# RE01730p (Swim), Drosophila melanogaster

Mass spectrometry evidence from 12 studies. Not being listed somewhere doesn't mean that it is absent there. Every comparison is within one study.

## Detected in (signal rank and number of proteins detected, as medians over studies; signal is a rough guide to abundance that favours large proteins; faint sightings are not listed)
- trachea  no. 110 of 700 (1 study)
- testis  no. 420 of 5700 (1 study)
- midgut  no. 260 of 1900 (2 studies, 210 to 300)
- female reproductive tract  no. 270 of 1700 (1 study)
- male accessory gland  no. 280 of 1500 (1 study)
- head  no. 1300 of 5300 (3 studies, 560 to 1900)
- prepupa  no. 2100 of 6900 (1 study)
- flight muscle  no. 1500 of 2200 (1 study)

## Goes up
- fat body of third instar Drosophila melanogaster larvae; POLγ exonuclease-deficient mtDNA mutator vs tamas wild-type control: 3.2-fold (n=4)
- whole third instar Drosophila melanogaster larvae; POLγ exonuclease-deficient mtDNA mutator vs tamas wild-type control: 1.9-fold (n=4)
- wing imaginal discs of third-instar larvae of Drosophila melanogaster; RpS3 heterozygous mutant vs wild type: 1.9-fold (n=3)

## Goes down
- whole third instar Drosophila melanogaster larvae; heterozygous dilp1 mutation vs mtDNA mutator alone: 2.4-fold (n=4)

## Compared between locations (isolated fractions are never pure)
- Drosophila melanogaster; jump muscle vs flight muscle: 1.5-fold lower (n=2)